# STAT6 (SH2 domain-containing protein), Gallus gallus

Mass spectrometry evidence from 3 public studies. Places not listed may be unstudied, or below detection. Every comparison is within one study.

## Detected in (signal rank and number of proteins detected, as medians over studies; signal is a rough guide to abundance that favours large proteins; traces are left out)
- bursa of Fabricius (Gallus gallus with Reticuloendotheliosis virus) [#1600 of 5600 (1 study)]
- liver [#2400 of 5300 (1 study)]

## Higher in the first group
- chondrogenic micromass cultures from chicken embryonic limb bud chondroprogenitor cells; day 15 vs day 1 of chondrogenic culture: quantified only in Day 15 (n=3)
- chondrogenic micromass cultures from chicken embryonic limb bud chondroprogenitor cells; day 6 vs day 1 of chondrogenic culture: quantified only in Day 6 (n=3)